Title: Rattus norvegicus Igkvl11 Immunoglobulin kappa variable like 14

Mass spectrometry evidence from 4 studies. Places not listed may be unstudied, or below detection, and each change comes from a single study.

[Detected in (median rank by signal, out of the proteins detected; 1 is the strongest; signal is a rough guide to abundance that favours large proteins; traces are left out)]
- blood serum: no. 31 of 110 (1 study)
- periodontal ligament: no. 180 of 600 (1 study)
- blood plasma: no. 130 of 190 (1 study)
- urine: no. 1100 of 1900 (1 study)

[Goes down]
- blood serum of adult rats | Walker 256 tumour-bearing vs healthy control, both sedentary | 2x (n=5)
- blood serum of adult rats | trained Walker 256 tumour-bearing vs healthy sedentary control | 3.1x (n=5)